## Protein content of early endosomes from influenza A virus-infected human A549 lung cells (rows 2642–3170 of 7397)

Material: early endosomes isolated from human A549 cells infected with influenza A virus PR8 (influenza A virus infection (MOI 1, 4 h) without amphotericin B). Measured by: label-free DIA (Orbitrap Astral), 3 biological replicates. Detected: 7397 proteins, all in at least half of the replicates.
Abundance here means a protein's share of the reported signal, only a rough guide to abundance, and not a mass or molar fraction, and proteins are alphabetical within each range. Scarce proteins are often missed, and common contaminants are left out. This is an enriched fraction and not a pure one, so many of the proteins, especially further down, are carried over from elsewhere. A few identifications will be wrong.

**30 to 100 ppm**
Gene name	Description
ABHD17B	Alpha/beta hydrolase domain-containing protein 17B
ABHD6	Monoacylglycerol lipase ABHD6
ABTB3	Ankyrin repeat- and BTB/POZ domain-containing protein 3
ACAA2	3-ketoacyl-CoA thiolase, mitochondrial
ACADVL	Very long-chain specific acyl-CoA dehydrogenase, mitochondrial
ACAT1	Acetyl-CoA acetyltransferase, mitochondrial
ACO2	Aconitate hydratase, mitochondrial
ACOX1	Peroxisomal acyl-coenzyme A oxidase 1
ACVR2A	Activin receptor type-2A
ADAM9	Disintegrin and metalloproteinase domain-containing protein 9
ADD2	Beta-adducin
ADIPOR1	Adiponectin receptor protein 1
AFAP1	Actin filament-associated protein 1
AGAP1	Arf-GAP with GTPase, ANK repeat and PH domain-containing protein 1
AGK	Acylglycerol kinase, mitochondrial
AGO2	Protein argonaute-2
ALDH9A1	4-trimethylaminobutyraldehyde dehydrogenase
ALG10	Dol-P-Glc:Glc(2)Man(9)GlcNAc(2)-PP-Dol alpha-1,2-glucosyltransferase
ALG11	GDP-Man:Man(3)GlcNAc(2)-PP-Dol alpha-1,2-mannosyltransferase
ALG8	Dolichyl pyrophosphate Glc1Man9GlcNAc2 alpha-1,3-glucosyltransferase
ANP32E	Acidic leucine-rich nuclear phosphoprotein 32 family member E
ANTXR1	Anthrax toxin receptor 1
ANTXR2	Anthrax toxin receptor 2
AP1AR	AP-1 complex-associated regulatory protein
APPL1	DCC-interacting protein 13-alpha
ARHGEF26	Rho guanine nucleotide exchange factor 26
ARHGEF40	Rho guanine nucleotide exchange factor 40
ARID4A	AT-rich interactive domain-containing protein 4A
ARL4C	ADP-ribosylation factor-like protein 4C
ARMCX3	Armadillo repeat-containing X-linked protein 3
ARPIN	Arpin
ATAD3A	ATPase family AAA domain-containing protein 3A
ATL2	Atlastin-2
ATP11B	Phospholipid-transporting ATPase IF
ATP5ME	ATP synthase F(0) complex subunit e, mitochondrial
ATP6V1D	V-type proton ATPase subunit D
ATP6V1H	V-type proton ATPase subunit H
ATP7B	Copper-transporting ATPase 2
ATXN10	Ataxin-10
B9D2	B9 domain-containing protein 2
BAZ1A	Bromodomain adjacent to zinc finger domain protein 1A
BCAS2	Pre-mRNA-splicing factor SPF27
BCAS3	BCAS3 microtubule associated cell migration factor
BCR	Breakpoint cluster region protein
BECN1	Beclin-1
BMP2K	BMP-2-inducible protein kinase
BORCS5	BLOC-1-related complex subunit 5
BORCS6	BLOC-1-related complex subunit 6
BORCS8	BLOC-1-related complex subunit 8
BTN2A1	Butyrophilin subfamily 2 member A1
C1orf43	Protein C1orf43
C6orf89	Bombesin receptor-activated protein C6orf89
C8orf33	UPF0488 protein C8orf33
CACNG6	Voltage-dependent calcium channel gamma-6 subunit
CAMLG	Guided entry of tail-anchored proteins factor CAMLG
CARM1	Histone-arginine methyltransferase CARM1
CASKIN2	Caskin-2
CBX3	Chromobox protein homolog 3
CCDC50	Coiled-coil domain-containing protein 50
CCDC6	Coiled-coil domain-containing protein 6
CCM2	Cerebral cavernous malformations 2 protein
CCN2	CCN family member 2
CDC37	Hsp90 co-chaperone Cdc37
CDC42EP4	Cdc42 effector protein 4
CDC42SE2	CDC42 small effector protein 2
CDH11	Cadherin-11
CDIPT	CDP-diacylglycerol--inositol 3-phosphatidyltransferase
CEP89	Centrosomal protein of 89 kDa
CERS6	Ceramide synthase 6
CHCHD3	MICOS complex subunit MIC19
CHORDC1	Cysteine and histidine-rich domain-containing protein 1
CIB1	Calcium and integrin-binding protein 1
CLASP1	CLIP-associating protein 1
CLASP2	CLIP-associating protein 2
CLCN5	H(+)/Cl(-) exchange transporter 5
CLDN3	Claudin-3
COG8	Conserved oligomeric Golgi complex subunit 8
COL1A2	Collagen alpha-2(I) chain
COMMD9	COMM domain-containing protein 9
COMT	Catechol O-methyltransferase
COPS4	COP9 signalosome complex subunit 4
CPA4	Carboxypeptidase A4
CPNE2	Copine-2
CPPED1	Serine/threonine-protein phosphatase CPPED1
CPSF6	Cleavage and polyadenylation specificity factor subunit 6
CPVL	Probable serine carboxypeptidase CPVL
CRELD1	Protein disulfide isomerase CRELD1
CSDE1	Cold shock domain-containing protein E1
CSF2RA	Granulocyte-macrophage colony-stimulating factor receptor subunit alpha
CSNK2A2	Casein kinase II subunit alpha'
CSTB	Cystatin-B
CTPS2	CTP synthase 2
CUEDC1	CUE domain-containing protein 1
CUL2	Cullin-2
CUL3	Cullin-3
CUTC	Copper homeostasis protein cutC homolog
DAAM1	Disheveled-associated activator of morphogenesis 1
DDX18	ATP-dependent RNA helicase DDX18
DDX19A	ATP-dependent RNA helicase DDX19A
DDX27	Probable ATP-dependent RNA helicase DDX27
DEK	Protein DEK
derp12	DERP12 (Dermal papilla derived protein 12)
DGAT1	Diacylglycerol O-acyltransferase 1
DHCR24	Delta(24)-sterol reductase
DHRS3	Short-chain dehydrogenase/reductase 3
DHX29	ATP-dependent RNA helicase DHX29
DICER1	Endoribonuclease Dicer
DIPK1A	Divergent protein kinase domain 1A
DIPK1B	Divergent protein kinase domain 1B
DKC1	H/ACA ribonucleoprotein complex subunit DKC1
DNAJB4	DnaJ homolog subfamily B member 4
DNAJB6	DnaJ homolog subfamily B member 6
DNAJC25	DnaJ homolog subfamily C member 25
DNAJC7	DnaJ homolog subfamily C member 7
DNAJC9	DnaJ homolog subfamily C member 9
DNM3	Dynamin-3
DOCK5	Dedicator of cytokinesis protein 5
DOLK	Dolichol kinase
DRG1	Developmentally-regulated GTP-binding protein 1
DUSP23	Dual specificity protein phosphatase 23
DUSP3	Dual specificity protein phosphatase 3
DYNLRB1	Dynein light chain roadblock-type 1
EBNA1BP2	Probable rRNA-processing protein EBP2
EDEM3	ER degradation-enhancing alpha-mannosidase-like protein 3
EDF1	Endothelial differentiation-related factor 1
EEPD1	Endonuclease/exonuclease/phosphatase family domain-containing protein 1
EFNB1	Ephrin-B1
EIF2A	Eukaryotic translation initiation factor 2A
EIF3H	Eukaryotic translation initiation factor 3 subunit H
EIF3I	Eukaryotic translation initiation factor 3 subunit I
EIF3M	Eukaryotic translation initiation factor 3 subunit M
EIF5A	Eukaryotic translation initiation factor 5A-1
ELP1	Elongator complex protein 1
ENTPD4	Ectonucleoside triphosphate diphosphohydrolase 4
EPB41L4B	Band 4.1-like protein 4B
EPG5	Ectopic P granules protein 5 homolog
EPHA5	Ephrin type-A receptor 5
EPPK1	Epiplakin
ERCC6L	DNA excision repair protein ERCC-6-like
ERICH5	Glutamate-rich protein 5
ESAM	Endothelial cell-selective adhesion molecule
EXOC1	Exocyst complex component 1
EXT1	Exostosin-1
EXT2	Exostosin-2
FAM83H	Protein FAM83H
FAM91A1	Protein FAM91A1
FAM98A	Protein FAM98A
FAM98B	Protein FAM98B
FERMT1	Fermitin family homolog 1
FH	Fumarate hydratase, mitochondrial
FHL1	Four and a half LIM domains protein 1
FLRT3	Leucine-rich repeat transmembrane protein FLRT3
FNDC3B	Fibronectin type III domain-containing protein 3B
FOXK1	Forkhead box protein K1
FOXRED2	FAD-dependent oxidoreductase domain-containing protein 2
FRS2	Fibroblast growth factor receptor substrate 2
FUBP3	Far upstream element-binding protein 3
FUNDC2	FUN14 domain-containing protein 2
FXR1	RNA-binding protein FXR1
G3BP2	Ras GTPase-activating protein-binding protein 2
GABARAP	Gamma-aminobutyric acid receptor-associated protein
GALM	Galactose mutarotase
GALNT11	Polypeptide N-acetylgalactosaminyltransferase 11
GALNT16	Polypeptide N-acetylgalactosaminyltransferase 16
GALNT5	Polypeptide N-acetylgalactosaminyltransferase 5
GALNT6	Polypeptide N-acetylgalactosaminyltransferase 6
GAPVD1	GTPase-activating protein and VPS9 domain-containing protein 1
GBE1	1,4-alpha-glucan-branching enzyme
GCA	Grancalcin
GDAP1	Ganglioside-induced differentiation-associated protein 1
GDAP2	Ganglioside-induced differentiation-associated protein 2
GFUS	GDP-L-fucose synthase
GGCT	Gamma-glutamylcyclotransferase
GGCX	Vitamin K-dependent gamma-carboxylase
GNE	Bifunctional UDP-N-acetylglucosamine 2-epimerase/N-acetylmannosamine kinase
GNG11	Guanine nucleotide-binding protein G(I)/G(S)/G(O) subunit gamma-11
GOLPH3	Golgi phosphoprotein 3
GOLPH3L	Golgi phosphoprotein 3-like
GOT1	Aspartate aminotransferase, cytoplasmic
GPD2	Glycerol-3-phosphate dehydrogenase, mitochondrial
GPRIN2	G protein-regulated inducer of neurite outgrowth 2
GPS1	COP9 signalosome complex subunit 1
GTPBP4	GTP-binding protein 4
GXYLT1	Glucoside xylosyltransferase 1
H6PD	GDH/6PGL endoplasmic bifunctional protein
HECW2	E3 ubiquitin-protein ligase HECW2
HERPUD1	Homocysteine-responsive endoplasmic reticulum-resident ubiquitin-like domain member 1 protein
HEXIM1	Protein HEXIM1
HIBADH	3-hydroxyisobutyrate dehydrogenase, mitochondrial
HID1	Protein HID1
HINT3	Adenosine 5'-monophosphoramidase HINT3
HNRNPAB	Heterogeneous nuclear ribonucleoprotein A/B
HNRNPUL2	Heterogeneous nuclear ribonucleoprotein U-like protein 2
HPS6	BLOC-2 complex member HPS6
HPSE	Heparanase
HTRA1	Serine protease HTRA1
IDH3A	Isocitrate dehydrogenase [NAD] subunit alpha, mitochondrial
IGF2BP3	Insulin-like growth factor 2 mRNA-binding protein 3
IK	Protein Red
IMPA1	Inositol monophosphatase 1
INAVA	Innate immunity activator protein
ITPRIP	Inositol 1,4,5-trisphosphate receptor-interacting protein
K4EN11	GAPDH
KANK1	KN motif and ankyrin repeat domain-containing protein 1
KCTD3	BTB/POZ domain-containing protein KCTD3
KIAA1549L	UPF0606 protein KIAA1549L
KIF1B	Kinesin-like protein KIF1B
KIF3B	Kinesin-like protein KIF3B
KLC1	Kinesin light chain 1
KLC2	Kinesin light chain 2
KLC4	Kinesin light chain 4
LAMB3	Laminin subunit beta-3
LAP3	Cytosol aminopeptidase
LDLRAP1	Low density lipoprotein receptor adapter protein 1
LIMCH1	LIM and calponin homology domains-containing protein 1
LPCAT4	Lysophospholipid acyltransferase LPCAT4
LRRC8E	Volume-regulated anion channel subunit LRRC8E
LRRFIP1	Leucine-rich repeat flightless-interacting protein 1
LSAMP	Limbic system-associated membrane protein
LSM2	U6 snRNA-associated Sm-like protein LSm2
LSM6	U6 snRNA-associated Sm-like protein LSm6
MAD2L1	Mitotic spindle assembly checkpoint protein MAD2A
MAGED2	Melanoma-associated antigen D2
MAP7D1	MAP7 domain-containing protein 1
MCM2	DNA replication licensing factor MCM2
MCM4	DNA replication licensing factor MCM4
MGAT5	Alpha-1,6-mannosylglycoprotein 6-beta-N-acetylglucosaminyltransferase A
MINDY2	Ubiquitin carboxyl-terminal hydrolase MINDY-2
MITD1	MIT domain-containing protein 1
MOB1A	MOB kinase activator 1A
MREG	Melanoregulin
MSH2	DNA mismatch repair protein Msh2
MT-ATP6	ATP synthase F(0) complex subunit a
MTCH1	Mitochondrial carrier homolog 1
MTCL2	Microtubule cross-linking factor 2
MUC1	Mucin-1
MUCL1	Mucin-like protein 1
MYL1	Myosin light chain 1/3, skeletal muscle isoform
NAGLU	Alpha-N-acetylglucosaminidase
NAGPA	N-acetylglucosamine-1-phosphodiester alpha-N-acetylglucosaminidase
NAP1L1	Nucleosome assembly protein 1-like 1
NAT14	Probable N-acetyltransferase 14
NCAPH	Condensin complex subunit 2
NDST2	Bifunctional heparan sulfate N-deacetylase/N-sulfotransferase 2
NDUFB10	NADH dehydrogenase [ubiquinone] 1 beta subcomplex subunit 10
NEDD1	Protein NEDD1
NFKB2	Nuclear factor NF-kappa-B p100 subunit
NHLRC3	NHL repeat-containing protein 3
NHSL1	NHS-like protein 1
NISCH	Nischarin
NLRP2	NACHT, LRR and PYD domains-containing protein 2
NOA1	Nitric oxide-associated protein 1
NOC4L	Nucleolar complex protein 4 homolog
NOP2	28S rRNA (cytosine(4447)-C(5))-methyltransferase
NOTCH1	Neurogenic locus notch homolog protein 1
NPLOC4	Nuclear protein localization protein 4 homolog
NRBP1	Nuclear receptor-binding protein
NRDC	Nardilysin
NSMCE4A	Non-structural maintenance of chromosomes element 4 homolog A
NT5C2	Cytosolic purine 5'-nucleotidase
NUP205	Nuclear pore complex protein Nup205
NUP214	Nuclear pore complex protein Nup214
NXF1	Nuclear RNA export factor 1
OBSL1	Obscurin-like protein 1
OCIAD1	OCIA domain-containing protein 1
OGA	Protein O-GlcNAcase
OGT	UDP-N-acetylglucosamine--peptide N-acetylglucosaminyltransferase 110 kDa subunit
OSBPL11	Oxysterol-binding protein-related protein 11
OSBPL1A	Oxysterol-binding protein-related protein 1
P2RX4	P2X purinoceptor 4
P3H1	Prolyl 3-hydroxylase 1
P3H3	Prolyl 3-hydroxylase 3
P3H4	Endoplasmic reticulum protein SC65
PAQR5	Membrane progestin receptor gamma
PARP14	Protein mono-ADP-ribosyltransferase PARP14
PCDH7	Protocadherin-7
PCNX1	Pecanex-like protein 1
PDCL3	Phosducin-like protein 3
PDXDC1	Pyridoxal-dependent decarboxylase domain-containing protein 1
PEX6	Peroxisomal ATPase PEX6
PGAP6	Post-GPI attachment to proteins factor 6
PHLDA1	Pleckstrin homology-like domain family A member 1
PIP4K2B	Phosphatidylinositol 5-phosphate 4-kinase type-2 beta
PIP4K2C	Phosphatidylinositol 5-phosphate 4-kinase type-2 gamma
PITPNA	Phosphatidylinositol transfer protein alpha isoform
PITPNB	Phosphatidylinositol transfer protein beta isoform
PKD2	Polycystin-2
PLAA	Phospholipase A-2-activating protein
PLEC1	Plectin isoform 1a
PLEKHM3	Pleckstrin homology domain-containing family M member 3
PLIN2	Perilipin-2
PLK1	Serine/threonine-protein kinase PLK1
PLLP	Plasmolipin
PLXDC2	Plexin domain-containing protein 2
PNKD	Probable thioesterase PNKD
PNPLA8	Calcium-independent phospholipase A2-gamma
PNPO	Pyridoxine-5'-phosphate oxidase
POGLUT2	Protein O-glucosyltransferase 2
POGLUT3	Protein O-glucosyltransferase 3
POLR1E	DNA-directed RNA polymerase I subunit RPA49
POMGNT1	Protein O-linked-mannose beta-1,2-N-acetylglucosaminyltransferase 1
PPP1R21	Protein phosphatase 1 regulatory subunit 21
PPP1R9A	Neurabin-1
PPP2CB/PPP2CA	Serine/threonine-protein phosphatase 2A catalytic subunit beta isoform
PPP5C	Serine/threonine-protein phosphatase 5
PPT2	Lysosomal thioesterase PPT2
PRDX2	Peroxiredoxin-2
PRIM1	DNA primase small subunit
PRKAA1	5'-AMP-activated protein kinase catalytic subunit alpha-1
PRKCE	Protein kinase C epsilon type
PRPF3	U4/U6 small nuclear ribonucleoprotein Prp3
PRPF40A	Pre-mRNA-processing factor 40 homolog A
PRPF6	Pre-mRNA-processing factor 6
PRPS2	Ribose-phosphate pyrophosphokinase 2
PRPSAP2	Phosphoribosyl pyrophosphate synthase-associated protein 2
PRRC2A	Protein PRRC2A
PRTFDC1	Phosphoribosyltransferase domain-containing protein 1
PSIP1	PC4 and SFRS1-interacting protein
PSK-1	Seizure related 6 homolog like 2
PSMD4	26S proteasome non-ATPase regulatory subunit 4
PSMD5	26S proteasome non-ATPase regulatory subunit 5
PSME3	Proteasome activator complex subunit 3
PSMF1	Proteasome inhibitor PI31 subunit
PTMS	Parathymosin
PTP4A2	Protein tyrosine phosphatase type IVA 2
PXK	PX domain-containing protein kinase-like protein
Q6LAF9	Cathepsin B
Q9H2J9	DC39
RAB3B	Ras-related protein Rab-3B
RAB3GAP1	Rab3 GTPase-activating protein catalytic subunit
RAB3GAP2	Rab3 GTPase-activating protein non-catalytic subunit
RABGAP1	Rab GTPase-activating protein 1
RABGGTB	Geranylgeranyl transferase type-2 subunit beta
RAF1	RAF proto-oncogene serine/threonine-protein kinase
RALY	RNA-binding protein Raly
RANBP2	E3 SUMO-protein ligase RanBP2
RBBP7	Histone-binding protein RBBP7
RBM10	RNA-binding protein 10
RBM42	RNA-binding protein 42
RCC2	Protein RCC2
RCL1	RNA 3'-terminal phosphate cyclase-like protein
RETREG2	Reticulophagy regulator 2
RFC4	Replication factor C subunit 4
RFC5	Replication factor C subunit 5
RFT1	Man(5)GlcNAc(2)-PP-dolichol translocation protein RFT1
RHOT1	Mitochondrial Rho GTPase 1
RIC1	Guanine nucleotide exchange factor subunit RIC1
RMC1	Regulator of MON1-CCZ1 complex
RMDN3	Regulator of microtubule dynamics protein 3
RNF130	E3 ubiquitin-protein ligase RNF130
RNFT1	E3 ubiquitin-protein ligase RNFT1
RPA1	Replication protein A 70 kDa DNA-binding subunit
RPL36AL	Ribosomal protein eL42-like
RRP12	RRP12-like protein
RSU1	Ras suppressor protein 1
RTN4RL2	Reticulon-4 receptor-like 2
RTRAF	RNA transcription, translation and transport factor protein
RUSF1	RUS family member 1
SAAL1	Protein SAAL1
SAFB	Scaffold attachment factor B1
SAMD8	Sphingomyelin synthase-related protein 1
SARS1	Serine--tRNA ligase, cytoplasmic
SCFD1	Sec1 family domain-containing protein 1
SDF2	Stromal cell-derived factor 2
SDF2L1	Stromal cell-derived factor 2-like protein 1
SEC23B	Protein transport protein Sec23B
SEC31A	Protein transport protein Sec31A
SEH1L	Nucleoporin SEH1
SERPINB1	Leukocyte elastase inhibitor
SF3A2	Splicing factor 3A subunit 2
SFXN3	Sideroflexin-3
SGMS2	Phosphatidylcholine:ceramide cholinephosphotransferase 2
SH3GLB1	Endophilin-B1
SHOC2	Leucine-rich repeat protein SHOC-2
SIPA1L1	Signal-induced proliferation-associated 1-like protein 1
SKIC3	Superkiller complex protein 3
SLAIN2	SLAIN motif-containing protein 2
SLC12A6	Solute carrier family 12 member 6
SLC25A10	Mitochondrial dicarboxylate carrier
SLC25A13	Electrogenic aspartate/glutamate antiporter SLC25A13, mitochondrial
SLC25A24	Mitochondrial adenyl nucleotide antiporter SLC25A24
SLC29A3	Equilibrative nucleoside transporter 3
SLC35A3	UDP-N-acetylglucosamine transporter
SLC37A4	Glucose-6-phosphate exchanger SLC37A4
SLC44A2	Choline transporter-like protein 2
SLC4A4	Electrogenic sodium bicarbonate cotransporter 1
SLCO3A1	Solute carrier organic anion transporter family member 3A1
SLIT3	Slit homolog 3 protein
SLMAP	Sarcolemmal membrane-associated protein
SMAP	Small acidic protein
SMC1A	Structural maintenance of chromosomes protein 1A
SMN1	Survival motor neuron protein
SMPD1	Sphingomyelin phosphodiesterase
SNAPIN	SNARE-associated protein Snapin
SNRNP40	U5 small nuclear ribonucleoprotein 40 kDa protein
SNRPF	Small nuclear ribonucleoprotein F
SNW1	SNW domain-containing protein 1
SNX29	Sorting nexin-29
SNX4	Sorting nexin-4
SOCS6	Suppressor of cytokine signaling 6
SPART	Spartin
SPECC1L	Cytospin-A
SRGAP2	SLIT-ROBO Rho GTPase-activating protein 2
SRSF5	Serine/arginine-rich splicing factor 5
SSB	Lupus La protein
ST3GAL5	Lactosylceramide alpha-2,3-sialyltransferase
STAM	Signal transducing adapter molecule 1
STAT3	Signal transducer and activator of transcription 3
STAU2	Double-stranded RNA-binding protein Staufen homolog 2
STIMATE	Store-operated calcium entry regulator STIMATE
STK16	Serine/threonine-protein kinase 16
STK24	Serine/threonine-protein kinase 24
STK3	Serine/threonine-protein kinase 3
STRN	Striatin
SUGT1	Protein SGT1 homolog
SULF2	Extracellular sulfatase Sulf-2
SUMF1	Formylglycine-generating enzyme
SUN2	SUN domain-containing protein 2
SYAP1	Synapse-associated protein 1
SYNGR3	Synaptogyrin-3
SYS1	Protein SYS1 homolog
SYVN1	E3 ubiquitin-protein ligase synoviolin
TBC1D2	TBC1 domain family member 2A
TBC1D20	TBC1 domain family member 20
TBK1	Serine/threonine-protein kinase TBK1
TGFBRAP1	Transforming growth factor-beta receptor-associated protein 1
THSD7A	Thrombospondin type-1 domain-containing protein 7A
TIAL1	Nucleolysin TIAR
TIMM50	Mitochondrial import inner membrane translocase subunit TIM50
TJP3	Tight junction protein ZO-3
TLR3	Toll-like receptor 3
TM4SF18	Transmembrane 4 L6 family member 18
TMEM164	Transmembrane protein 164
TMEM181	Transmembrane protein 181
TMEM219	Insulin-like growth factor-binding protein 3 receptor
TMEM231	Transmembrane protein 231
TMEM238	Transmembrane protein 238
TMEM67	Meckelin
TMEM92	Transmembrane protein 92
TMEM97	Sigma intracellular receptor 2
TMSB10	Thymosin beta-10
TMSB4X	Thymosin beta-4
TOLLIP	Toll-interacting protein
TP53BP2	Apoptosis-stimulating of p53 protein 2
TPD52L1	Tumor protein D53
TPST1	Protein-tyrosine sulfotransferase 1
TPST2	Protein-tyrosine sulfotransferase 2
TRADD	Tumor necrosis factor receptor type 1-associated DEATH domain protein
TRAPPC6B	Trafficking protein particle complex subunit 6B
TRIM4	E3 ubiquitin-protein ligase TRIM4
TRIR	Telomerase RNA component interacting RNase
TUBB6	Tubulin beta-6 chain
TXLNA	Alpha-taxilin
U2SURP	U2 snRNP-associated SURP motif-containing protein
UBE2E3	Ubiquitin-conjugating enzyme E2 E3
UBE2V2	Ubiquitin-conjugating enzyme E2 variant 2
UBL4A	Ubiquitin-like protein 4A
UGT8	2-hydroxyacylsphingosine 1-beta-galactosyltransferase
UPF1	Regulator of nonsense transcripts 1
UQCRB	Cytochrome b-c1 complex subunit 7
USP14	Ubiquitin carboxyl-terminal hydrolase 14
USP5	Ubiquitin carboxyl-terminal hydrolase 5
VAMP4	Vesicle-associated membrane protein 4
VCAN	Versican core protein
VPS11	Vacuolar protein sorting-associated protein 11 homolog
VRK1	Serine/threonine-protein kinase VRK1
VRK2	Serine/threonine-protein kinase VRK2
WASL	Actin nucleation-promoting factor WASL
WDR18	WD repeat-containing protein 18
WDR20	WD repeat-containing protein 20
WDR41	WD repeat-containing protein 41
WDR81	WD repeat-containing protein 81
WFS1	Wolframin
WNK1	Serine/threonine-protein kinase WNK1
XPR1	Solute carrier family 53 member 1
YKT6	Synaptobrevin homolog YKT6
YME1L1	ATP-dependent zinc metalloprotease YME1L1
ZC3H15	Zinc finger CCCH domain-containing protein 15
ZDHHC9	Palmitoyltransferase ZDHHC9
ZNFX1	NFX1-type zinc finger-containing protein 1
ZNHIT3	Zinc finger HIT domain-containing protein 3

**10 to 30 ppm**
Gene	Description
ADGRL1	Adhesion G protein-coupled receptor L1
AK3	GTP:AMP phosphotransferase AK3, mitochondrial
AKAP1	A-kinase anchor protein 1, mitochondrial
ANKRD28	Serine/threonine-protein phosphatase 6 regulatory ankyrin repeat subunit A
ANO10	Anoctamin-10
ARHGEF7	Rho guanine nucleotide exchange factor 7
ATXN2L	Ataxin-2-like protein
BAG5	BAG family molecular chaperone regulator 5
BMPR1B	Bone morphogenetic protein receptor type-1B
C4A	Complement C4-A
CADM4	Cell adhesion molecule 4
CARMIL1	F-actin-uncapping protein LRRC16A
CSTF2	Cleavage stimulation factor subunit 2
DNAH12	Dynein axonemal heavy chain 12
FAT3	Protocadherin Fat 3
FLNC	Filamin-C
GLB1L2	Beta-galactosidase-1-like protein 2
GYS1	Glycogen [starch] synthase, muscle
HCFC1	Host cell factor 1
HECTD1	E3 ubiquitin-protein ligase HECTD1
HHIPL2	HHIP-like protein 2
HOMER3	Homer protein homolog 3
HTT	Huntingtin
IMPDH1	Inosine-5'-monophosphate dehydrogenase 1
JCAD	Junctional cadherin 5-associated protein
LPAR1	Lysophosphatidic acid receptor 1
LRIG3	Leucine-rich repeats and immunoglobulin-like domains protein 3
LRP5	Low-density lipoprotein receptor-related protein 5
LRRC7	Leucine-rich repeat-containing protein 7
MDFIC	MyoD family inhibitor domain-containing protein
MTPN	Myotrophin
NCK1	SH2/SH3 adapter protein NCK1
NDRG3	Protein NDRG3
PAK2	Serine/threonine-protein kinase PAK 2
PBDC1	Protein PBDC1
PPP3CB	Serine/threonine-protein phosphatase 2B catalytic subunit beta isoform
PTPN3	Tyrosine-protein phosphatase non-receptor type 3
RABAC1	Prenylated Rab acceptor protein 1
RALGAPB	Ral GTPase-activating protein subunit beta
SLC16A7	Monocarboxylate transporter 2
SLC36A4	Neutral amino acid uniporter 4
SMS	Spermine synthase
SON	Protein SON
SRXN1	Sulfiredoxin-1
TTC7A	Tetratricopeptide repeat protein 7A
TYW1	S-adenosyl-L-methionine-dependent tRNA 4-demethylwyosine synthase TYW1
UTP18	U3 small nucleolar RNA-associated protein 18 homolog
VPS25	Vacuolar protein-sorting-associated protein 25